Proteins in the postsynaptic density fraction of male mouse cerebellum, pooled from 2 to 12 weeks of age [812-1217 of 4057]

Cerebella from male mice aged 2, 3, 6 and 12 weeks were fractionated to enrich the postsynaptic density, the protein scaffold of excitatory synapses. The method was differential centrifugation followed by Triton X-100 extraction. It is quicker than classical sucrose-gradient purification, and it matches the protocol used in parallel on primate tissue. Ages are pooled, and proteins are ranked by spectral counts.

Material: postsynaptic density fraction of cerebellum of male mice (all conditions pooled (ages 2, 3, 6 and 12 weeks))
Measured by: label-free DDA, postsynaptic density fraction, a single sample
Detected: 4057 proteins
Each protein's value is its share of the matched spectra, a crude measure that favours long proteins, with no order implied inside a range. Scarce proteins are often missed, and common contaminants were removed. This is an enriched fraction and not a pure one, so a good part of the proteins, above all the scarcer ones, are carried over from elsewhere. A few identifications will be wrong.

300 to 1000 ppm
1039760262 MAP kinase-activating death domain protein isoform X1
113865979 lactadherin isoform 1 precursor
13384904 28S ribosomal protein S22, mitochondrial
14149647 60S ribosomal protein L9
148673649 calbindin-28K, isoform CRA_a
148702406 guanine nucleotide binding protein, alpha 13, isoform CRA_a, partial
148705271 dipeptidylpeptidase 6, isoform CRA_a, partial
148706231 mCG5564, partial
160333553 60S ribosomal protein L12
19526878 pyrroline-5-carboxylate reductase 2
202423 phosphoglycerate kinase
257900522 MAGUK p55 subfamily member 6 isoform a
26335191 unnamed protein product
28958152 Cpm protein, partial
3097244 ribosomal protein S14
33859724 heterogeneous nuclear ribonucleoprotein R isoform a
37202121 4-aminobutyrate aminotransferase, mitochondrial isoform 1 precursor
37360022 mKIAA0631 protein
568906339 disintegrin and metalloproteinase domain-containing protein 23 isoform X1
568910696 protein PRRC2C isoform X1
568971594 gamma-aminobutyric acid receptor subunit alpha-1 isoform X1
6677809 40S ribosomal protein S6
6678419 tripeptidyl-peptidase 2 isoform 1
745399120 casein kinase II subunit beta isoform 1
755504812 WD repeat-containing protein 47 isoform X2
755530462 unconventional myosin-Ie isoform X1
83745120 60S acidic ribosomal protein P2

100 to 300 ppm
100817933 acyl-CoA dehydrogenase family member 9, mitochondrial
1039727784 leucine-rich repeat flightless-interacting protein 1 isoform X38
1039736493 nucleolar transcription factor 1 isoform X1
1039736618 39S ribosomal protein L22, mitochondrial isoform X1
1039737956 39S ribosomal protein L45, mitochondrial isoform X1
1039748245 kinesin-like protein KIF21A isoform X1
1039750424 diacylglycerol kinase gamma isoform X1
1039751259 39S ribosomal protein L39, mitochondrial isoform X2
1039759084 glutamate decarboxylase 1 isoform X1
1039760901 ATP-dependent zinc metalloprotease YME1L1 isoform X1
1039770848 ataxin-2 isoform X1
1039775238 diacylglycerol kinase iota isoform X1
1039779092 serine/threonine-protein kinase BRSK1 isoform X1
1039789750 F-actin-uncapping protein RLTPR isoform X2
1039796352 host cell factor 1 isoform X3
10946572 fatty acid-binding protein, brain
10946936 adenylate kinase isoenzyme 1 isoform 1
10946940 ras-related protein Rab-2A
110625998 dnaJ homolog subfamily B member 11 precursor
110626031 KH domain-containing, RNA-binding, signal transduction-associated protein 1
11191800 Cysteinyl-tRNA-synthetase
112181167 complement component 1 Q subcomponent-binding protein, mitochondrial
112181182 cytochrome c oxidase subunit 5A, mitochondrial precursor
112293264 protein disulfide-isomerase A3 precursor
112821631
11321332 type II hair keratin, partial
113866024 ras-related protein Rab-5C isoform 1
114150032 Phosphatidate cytidylyltransferase, mitochondrial
114326546 phosphoglycerate mutase 1
114704212 ROCK2 splice variant
115392140 deleted in autism protein 1 homolog precursor
11612509 ras-related protein Ral-B precursor
116256512 heterogeneous nuclear ribonucleoprotein D0 isoform a
1183933 haemoglobin beta-2 chain
119392074 putative oxidoreductase GLYR1 isoform 1
12003362 NADP+-specific isocitrate dehydrogenase
120407050 nucleolar protein 58
121949765 lamina-associated polypeptide 2 isoform epsilon
124053457 multiple PDZ domain protein isoform 2
124249341 protein phosphatase 1 regulatory subunit 12C
124487313 glutaminase kidney isoform, mitochondrial isoform 1
124487425 CAP-Gly domain-containing linker protein 3
125490368 phosphatidylinositol 5-phosphate 4-kinase type-2 alpha
126090932 nucleolar protein 56
126517474 nuclear factor 1 X-type isoform 3
12832533 unnamed protein product
12835918 unnamed protein product
12846159 unnamed protein product
12846252 unnamed protein product
12846963 unnamed protein product
12847531 unnamed protein product
12859535 unnamed protein product
12861758 unnamed protein product
12963559 V-type proton ATPase subunit G 2
12963571 NADH dehydrogenase [ubiquinone] 1 alpha subcomplex subunit 7
12963591 stomatin-like protein 2, mitochondrial
12963633 NADH dehydrogenase [ubiquinone] 1 alpha subcomplex subunit 13
12963655 60S ribosomal protein L38
130507685 unconventional myosin-X
131412178 kinesin light chain 1 isoform 1D
13173473 major prion protein precursor
1321655 synaptotagumin III
13384618 guanine nucleotide-binding protein G(I)/G(S)/G(O) subunit gamma-12
13384742 28S ribosomal protein S36, mitochondrial isoform 1
13385090 cytochrome c oxidase subunit 6B1
13385298 lon protease homolog 2, peroxisomal isoform 1
13385392 alpha-soluble NSF attachment protein
13385408 60S ribosomal protein L11
13385558 NADH dehydrogenase [ubiquinone] 1 beta subcomplex subunit 8, mitochondrial precursor
13385800 transcription elongation factor B polypeptide 2
13385976 39S ribosomal protein L19, mitochondrial
13386026 UPF0568 protein C14orf166 homolog
134053905 26S proteasome non-ATPase regulatory subunit 11
13436047 Raly protein
13507620 ankycorbin
13542782 Anxa6 protein
13543801 Fumarate hydratase 1
13591862 protein SET isoform 1
13938621 DNA methyltransferase 3A
14149756 eukaryotic translation initiation factor 2 subunit 2
14198355 Proteasome (prosome, macropain) subunit, beta type 4
144922606 glutamate receptor ionotropic, NMDA 2D precursor
148665412 mCG130125, isoform CRA_b, partial
148666876 nucleoporin 210
148666976 contactin 6, isoform CRA_b, partial
148668227 glypican 6, isoform CRA_b, partial
148670001 guanine nucleotide binding protein, alpha inhibiting 3, isoform CRA_a, partial
148670309 inhibitor of kappa light polypeptide enhancer in B-cells, kinase complex-associated protein, isoform CRA_a, partial
148673911 mCG144566, partial
148674381 ganglioside-induced differentiation-associated protein 1-like 1, partial
148675904 malate dehydrogenase 1, NAD (soluble), isoform CRA_c, partial
148677171 mCG141435, partial
148678187 mCG133388, isoform CRA_q
148679174 nucleoporin 93, isoform CRA_b
148679646 heat shock factor binding protein 1, isoform CRA_a
148682872 FK506 binding protein 12-rapamycin associated protein 1, isoform CRA_a, partial
148685438 ataxin 2-like, isoform CRA_g
148686456 DEAH (Asp-Glu-Ala-His) box polypeptide 29, isoform CRA_b, partial
148687681 vacuolar protein sorting 33A (yeast)
148689213
148689921 hect (homologous to the E6-AP (UBE3A) carboxyl terminus) domain and RCC1 (CHC1)-like domain (RLD) 2, isoform CRA_a
148690869 solute carrier family 17 (sodium-dependent inorganic phosphate cotransporter), member 7
148691104 PAP associated domain containing 1, isoform CRA_b, partial
148691289 tubulin, beta 5, partial
148692167 sirtuin 2 (silent mating type information regulation 2, homolog) 2 (S. cerevisiae), isoform CRA_c, partial
148692564 serine hydroxymethyl transferase 2 (mitochondrial), isoform CRA_b, partial
148692922
148693327 anillin, actin binding protein (scraps homolog, Drosophila), isoform CRA_b, partial
148693873 isocitrate dehydrogenase 3 (NAD+) alpha, isoform CRA_c, partial
148694624
148695104 Sjogren syndrome antigen B, isoform CRA_b, partial
148696062 leucine rich repeat containing 57, isoform CRA_d, partial
148696944 microtubule-associated protein 1S, isoform CRA_a, partial
148697415 RIKEN cDNA C920006C10, isoform CRA_a, partial
148697713 calcium channel, voltage-dependent, gamma subunit 2, isoform CRA_a, partial
148698057 RIKEN cDNA 2410166I05, isoform CRA_a
148700252 calcium binding atopy-related autoantigen 1, isoform CRA_c, partial
148701025 mCG3881, isoform CRA_b
148702808 mitochondrial ribosomal protein L12, partial
148703976 mCG3854, isoform CRA_a, partial
148704781 proteasome (prosome, macropain) subunit, alpha type 6, isoform CRA_b, partial
148705448 Yamaguchi sarcoma viral (v-yes) oncogene homolog 1, isoform CRA_b, partial
148706782 mCG5013, isoform CRA_b, partial
148707626 cysteine and glycine-rich protein 1, isoform CRA_a, partial
148710042 pleckstrin and Sec7 domain containing, isoform CRA_b, partial
148710162 solute carrier family 8 (sodium/calcium exchanger), member 2, isoform CRA_a, partial
14994229 adaptor-related protein complex AP-3 mu2 subunit
15147224 sideroflexin-1
1524157 nuclear factor i
15928589 Capn5 protein
160707896 serine-threonine kinase receptor-associated protein
161086971 F-actin-capping protein subunit alpha-1
161484658 peptidyl-prolyl cis-trans isomerase FKBP8 isoform a
164698481 septin-9 isoform b
16716381 lysine--tRNA ligase isoform 2
1709255 Neurocan core protein
171184435 very-long-chain (3R)-3-hydroxyacyl-CoA dehydratase 3
171543827 cytoplasmic dynein 1 intermediate chain 1 isoform 1
17157985 28S ribosomal protein S5, mitochondrial
17379579 Aminoacyl tRNA synthase complex-interacting multifunctional protein 1
18652252 target of myb1-like protein 2
187956289 Ankib1 protein
190014629 taperin
19526820 protein XRP2 isoform a
19526848 mitochondrial amidoxime reducing component 2 precursor
19526912 hsc70-interacting protein
19527174 splicing factor 3B subunit 3
19527224 casein kinase I isoform gamma-2 isoform 1
19527228 CDGSH iron-sulfur domain-containing protein 1
19527322 LETM1 domain-containing protein 1
19527358 pre-mRNA-processing factor 19 isoform 2
20257506 guanine nucleotide binding protein beta 4
205360836 ankyrin repeat and BTB/POZ domain-containing protein BTBD11 isoform 1
20810027 Acetyl-Coenzyme A acyltransferase 2 (mitochondrial 3-oxoacyl-Coenzyme A thiolase)
20975756 leucine-rich glioma inactivated protein 4
21312012 NADH dehydrogenase [ubiquinone] 1 alpha subcomplex subunit 8
21312594 mitochondrial pyruvate carrier 2
21312936 39S ribosomal protein L13, mitochondrial
21312950 NADH dehydrogenase [ubiquinone] iron-sulfur protein 7, mitochondrial precursor
21313156 dnaJ homolog subfamily B member 4
21313438 exocyst complex component 2
21362303 synaptosomal-associated protein 47
21426893 histone H1.5
21450317 histone deacetylase 11
21450323 heterogeneous nuclear ribonucleoprotein U-like protein 1 isoform 1
21553113 wiskott-Aldrich syndrome protein family member 3
21703854 dehydrogenase/reductase SDR family member 7B isoform 2
219276601 asparagine--tRNA ligase, cytoplasmic isoform 1
22094989 mitochondrial import inner membrane translocase subunit TIM50 precursor
224922832 far upstream element-binding protein 3 isoform a
224922837 cytospin-A isoform a
22550094 cAMP-dependent protein kinase type II-alpha regulatory subunit
226437676 nuclear pore complex protein Nup205
226443091 heterogeneous nuclear ribonucleoprotein A0
226823313 dual specificity protein phosphatase 15 isoform 1
229093139 serine protease HTRA1 precursor
229577332 dnaJ homolog subfamily B member 2 isoform 3
23271707 Eif3b protein
238637277 4F2 cell-surface antigen heavy chain isoform a
241982740 metaxin-1 isoform 1
242332587 plakophilin-3 isoform 2
2435503
24586721 eukaryotic translation elongation factor 1 beta 2, partial
247269309 N-acylneuraminate cytidylyltransferase
247269408 exocyst complex component 7 isoform 1
254675270 40S ribosomal protein S5
256773180 rab11 family-interacting protein 2 isoform 1
256985203 28S ribosomal protein S29, mitochondrial isoform 2
257096063 igLON family member 5 precursor
257467657 UPF0606 protein KIAA1549 precursor
257467675 acyl-Coenzyme A dehydrogenase family, member 10-like
257743039 L-lactate dehydrogenase A chain isoform 2
258645152 coronin-2A isoform 2
2623755 unknown
26324321 unnamed protein product
26328771 unnamed protein product
26335473 unnamed protein product
26345390 unnamed protein product
26345686 unnamed protein product
26346549 unnamed protein product
26350053 unnamed protein product
26354943 unnamed protein product
26377673 unnamed protein product
268837785 splicing factor 3B subunit 2
27372710 histone protein Hist3h2bb
28077049 charged multivesicular body protein 4b
281183137 sterile alpha and TIR motif-containing protein 1 isoform 1
28913745 Prkar2b protein
28972037 mKIAA0027 protein
28972546 mKIAA0962 protein
28972738 mKIAA1400 protein
28972868 mKIAA1896 protein
28972872 mKIAA1916 protein
294610683 solute carrier family 25 member 51
29789148 NADH dehydrogenase [ubiquinone] 1 beta subcomplex subunit 9
299522791 N(G),N(G)-dimethylarginine dimethylaminohydrolase 2 isoform 1
3065925 14-3-3 protein beta
312176401 intersectin-2 isoform 1
31543351 neuron-specific protein family member 1
31982091 mitochondrial import receptor subunit TOM22 homolog
31982561 reticulon-1 isoform A
31982757 ras GTPase-activating protein-binding protein 2 isoform a
3219774 Peroxiredoxin-6
329299035 SUN domain-containing protein 2 isoform 1
33186863 60S ribosomal protein L13
3342500 protein phosphatase type 2A catalytic subunit alpha isoform
33468893 epsin-2 isoform 2
33468931 serine--tRNA ligase, cytoplasmic isoform 1
33859604 26S protease regulatory subunit 7
33859660 serine/threonine-protein phosphatase 2A 56 kDa regulatory subunit epsilon isoform
33942097 regulating synaptic membrane exocytosis protein 4
37360172 mKIAA0982 protein
37537518 acylglycerol kinase, mitochondrial precursor
387106 aspartate aminotransferase
39930509 microtubule-associated protein RP/EB family member 3 isoform 1
40254124 SWI/SNF-related matrix-associated actin-dependent regulator of chromatin subfamily A member 5
40789289 regulator of G-protein signaling 8
41281679 guanine nucleotide-binding protein subunit beta-5 isoform 2
459683845 60S ribosomal protein L22 isoform b
46195430 NADH dehydrogenase [ubiquinone] iron-sulfur protein 8, mitochondrial
46250738 core histone macro-H2A.2
4633515 ALG-2 interacting protein AIP1
46488930 astrotactin-2 isoform b precursor
47059151 Golgi-associated plant pathogenesis-related protein 1
47894398 tropomyosin alpha-4 chain
49022858 mKIAA1027 protein
49902622 Atp9a protein, partial
49903602 Nfia protein
50510335 mKIAA0031 protein
50510353 mKIAA0084 protein
50510485 mKIAA0432 protein
50510989 mKIAA1560 protein
51036613 fragile X mental retardation protein 1 homolog isoform 1
51492004 tripartite motif-containing protein 46 isoform 2
54020676 eukaryotic translation initiation factor 2A
546231934 transmembrane protein 201 isoform c
55741555 60S ribosomal protein L34
56090652 mitochondrial coenzyme A transporter SLC25A42
562151654 nuclear pore complex protein Nup98-Nup96 isoform 1 precursor
56541224 Rps19 protein, partial
56554097 Chain A, Crystal Structure Of Mouse Phosphoglucose Isomerase
568906557 abl interactor 2 isoform X1
568907818 mitochondrial fission factor isoform X1
568908892 lisH domain and HEAT repeat-containing protein KIAA1468 isoform X1
568909575 calmodulin-regulated spectrin-associated protein 2 isoform X1
568910764 protein ELYS isoform X1
568910823 regulator of G-protein signaling 7 isoform X1
568912118 CUGBP Elav-like family member 2 isoform X5
568914984 diacylglycerol kinase zeta isoform X5
568916002 dolichyl-diphosphooligosaccharide--protein glycosyltransferase subunit 2 isoform X5
568916702 ral GTPase-activating protein subunit beta isoform X2
568917014 double zinc ribbon and ankyrin repeat-containing protein 1 isoform X1
568921830 glutathione S-transferase Mu 1 isoform X1
568923878 nexilin isoform X3
568926032 ciliary neurotrophic factor receptor subunit alpha isoform X1
568928766 nuclease-sensitive element-binding protein 1 isoform X1
568929156 neurochondrin isoform X1
568935992 protein RUFY3 isoform X3
568937366 CAP-Gly domain-containing linker protein 1 isoform X1
568938022 general transcription factor II-I isoform X1
568939230 sister chromatid cohesion protein PDS5 homolog B isoform X1
568939664 calcium-dependent secretion activator 2 isoform X1
568940125 chromodomain-helicase-DNA-binding protein 4 isoform X1
568945015 numb-like protein isoform X2
568947385 potassium voltage-gated channel subfamily C member 3 isoform X5
568954084 erlin-2 isoform X1
568956537 CCR4-NOT transcription complex subunit 1 isoform X1
568956599 enhancer of mRNA-decapping protein 4 isoform X1
568956822 MTSS1-like protein isoform X1
568960899 neuroplastin isoform X2
568965301 NHS-like protein 1 isoform X1
568967519 cyclin-dependent kinase 17 isoform X2
568968343 SWI/SNF complex subunit SMARCC2 isoform X1
568971332 voltage-dependent T-type calcium channel subunit alpha-1G isoform X2
568973001 rho GTPase-activating protein 44 isoform X1
568974701 misshapen-like kinase 1 isoform X1
568975090 rho GTPase-activating protein 23 isoform X4
568978086 kinase D-interacting substrate of 220 kDa isoform X1
568980339 WD repeat-containing protein 20 isoform X1
568981546 engulfment and cell motility protein 1 isoform X1
568984455 cAMP-specific 3',5'-cyclic phosphodiesterase 4D isoform X1
568987089 40S ribosomal protein S24 isoform X1
568987140 succinyl-CoA ligase
568990435 zinc finger RNA-binding protein isoform X1
568994652 leukocyte surface antigen CD47 isoform X1
568995352 ubiquitin carboxyl-terminal hydrolase 7 isoform X1
568999967 large proline-rich protein BAG6 isoform X14
569001477 microtubule cross-linking factor 1 isoform X3
569004387 dynactin subunit 4 isoform X1
569004429 protein spire homolog 1 isoform X6
569004693 janus kinase and microtubule-interacting protein 2 isoform X1
569006320 DNA damage-binding protein 1 isoform X1
569009599 dystrophin isoform X1
58037109 NADH dehydrogenase [ubiquinone] 1 beta subcomplex subunit 10
58037205 BAG family molecular chaperone regulator 5
58037287 APC membrane recruitment protein 2 isoform 1
595763175 beta-adrenergic receptor kinase 1 isoform 1
60359884 mFLJ00061 protein
61657921 kinesin-1 heavy chain
61743961 neuroblast differentiation-associated protein AHNAK isoform 1
61888838 3-hydroxyacyl-CoA dehydrogenase type-2
62000629 CB1 cannabinoid receptor-interacting protein 1
6671664 calnexin precursor
6671746 cofilin-2
6679501 26S protease regulatory subunit 4
6679593 ras-related protein Rab-3A
6680297 dnaJ homolog subfamily A member 1
6680836 calreticulin precursor
6753164 [3-methyl-2-oxobutanoate dehydrogenase [lipoamide]] kinase, mitochondrial precursor
6753540 casein kinase II subunit alpha'
6753620 ATP-dependent RNA helicase DDX3X
6754020 guanine nucleotide-binding protein G(I)/G(S)/G(O) subunit gamma-2 precursor
6754022 guanine nucleotide-binding protein G(I)/G(S)/G(O) subunit gamma-3 precursor
6754508 LIM and SH3 domain protein 1
6754632 mitogen-activated protein kinase 1
6755114 peroxiredoxin-5, mitochondrial precursor
6755224 twinfilin-2
6755256 glycogen phosphorylase, muscle form
6755560 band 3 anion transport protein
6755763 THO complex subunit 4
6755983 visinin-like protein 1
67906177 protein transport protein Sec23A
68509881 Mcl-1 ubiquitin ligase
70778915 moesin
7106301 microtubule-associated protein RP/EB family member 1
7106349 ly-6/neurotoxin-like protein 1 precursor
7110703 26S protease regulatory subunit 8
71725385 GTP-binding protein Di-Ras2
722240 RNA1 homolog
7305027 gamma-enolase isoform 1
73621421 Phosphatidylglycerophosphatase and protein-tyrosine phosphatase 1
74147193 unnamed protein product
74196946 unnamed protein product
74222644 unnamed protein product
74226963 unnamed protein product
74315975 26S proteasome non-ATPase regulatory subunit 1
755495987 cell adhesion molecule 3 isoform X1
755499566 interferon-inducible double-stranded RNA-dependent protein kinase activator A isoform X1
755506618 band 4.1-like protein 4B isoform X1
755510891 SRSF protein kinase 2 isoform X3
755512491 adhesion G protein-coupled receptor L3 isoform X1
755532231 leucine-rich repeat flightless-interacting protein 2 isoform X1
755544831 serine/threonine-protein kinase WNK2 isoform X1
755547553 exocyst complex component 5 isoform X1
755551302 metastasis suppressor protein 1 isoform X1
755558856 40S ribosomal protein S10 isoform X1
755560477 dystrobrevin alpha isoform X1
75992920 long-chain-fatty-acid--CoA ligase 3 isoform a
7657413 teneurin-1
7949125 RUN domain-containing protein 3A isoform 1
83627727 striatin-interacting proteins 2 isoform a
8394493 tubulin alpha-8 chain
84875528 39S ribosomal protein L1, mitochondrial isoform 1
86476054 neurosecretory protein VGF precursor
890803760 protein FAM126B isoform a
9055336 PDZ domain-containing protein GIPC1
92110037 protein PRRC2A isoform 1
959994610 aquaporin-4 isoform M1x
9790141 actin-related protein 2/3 complex subunit 3